## Proline rich coiled-coil 2A (PRRC2A), Bos taurus

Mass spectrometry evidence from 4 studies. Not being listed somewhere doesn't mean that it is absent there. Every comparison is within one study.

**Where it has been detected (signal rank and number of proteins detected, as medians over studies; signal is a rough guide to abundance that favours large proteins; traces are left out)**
  MDBK cells  #1100 of 3100 (1 study)
  MDBK cells (Bos taurus with Caprine alphaherpesvirus 1)  #1100 of 3100 (1 study)
  testis  #1300 of 4400 (1 study)
  anterior pituitary  #2400 of 3800 (1 study)
  myoblasts  #3100 of 4800 (1 study)